**Felis catus MLEC (Malectin domain-containing protein)**

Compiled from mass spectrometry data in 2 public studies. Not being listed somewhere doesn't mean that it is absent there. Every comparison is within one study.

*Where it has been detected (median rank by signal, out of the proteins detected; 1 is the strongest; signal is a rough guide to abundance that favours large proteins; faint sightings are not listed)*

  oocytes — no. 450 of 3200 (1 study)
  renal cortex — no. 620 of 2600 (1 study)
  renal medulla — no. 1200 of 2400 (1 study)